== gpmI (phosphoglycerate mutase, 2,3-biphosphateglycerate-independent type), Haloferax volcanii ==

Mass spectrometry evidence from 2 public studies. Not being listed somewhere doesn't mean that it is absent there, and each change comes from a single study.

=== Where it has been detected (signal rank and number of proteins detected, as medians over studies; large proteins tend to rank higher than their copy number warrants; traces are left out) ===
- cultured cells: rank 500 of 2200 (1 study)

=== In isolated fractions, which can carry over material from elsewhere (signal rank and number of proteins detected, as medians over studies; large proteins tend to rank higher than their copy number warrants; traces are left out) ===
- cultured cells, soluble fraction: rank 340 of 2200 (1 study)
- cultured cells, membranes: rank 480 of 2200 (1 study)